== Homo sapiens Centrosomal protein 15 (CEP15) ==

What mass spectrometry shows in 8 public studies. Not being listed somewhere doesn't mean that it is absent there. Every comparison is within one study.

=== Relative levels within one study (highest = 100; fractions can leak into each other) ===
- BT-549 cells 100, HCC1599 cells 81, HCC2157 cells 69, MDA-MB-231 cells 62, down to SUM185PE cells 39

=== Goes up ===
- MG132 vs DMSO in complete medium — human HEK293T cells — 4.6× (n=4)
- MG132 vs DMSO in cysteine-free medium — human HEK293T cells — 4.5× (n=4)
- elesclomol with CuCl2 vs vehicle (DMSO) — human HT-1080 fibrosarcoma cells — 1.3× (n=3)
- 8 uM Bortezomib (4 h) vs untreated, proliferative cells — human IMR90 lung fibroblasts — 1.6× (n=4)
- 8 uM Bortezomib (4 h) vs untreated, senescent cells — human IMR90 lung fibroblasts — 1.9× (n=4)
- FGF2 (24 h) vs control — human MCF-7 breast cancer cells — quantified only in FGF2 24 h (n=3)

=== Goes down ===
- tamoxifen-resistant (TAMR) vs parental, both serum-starved and unstimulated — human MCF7 breast cancer cells — quantified only in parental 0 min (n=3)
- IFN-γ (24 h) vs no IFN-γ, both with PTP4A1 siRNA — human NCI-H1944 lung adenocarcinoma cells — 1.3× (n=3)

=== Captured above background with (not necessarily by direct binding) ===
- EPHB6-BirA*-FLAG pull-down vs YFP-BirA*-FLAG control — streptavidin pull-downs from human Flp-In T-REx HEK293 cells expressing BirA* fusion proteins, treated with tetracycline and biotin — quantified only in EPHB6 bait (n=3)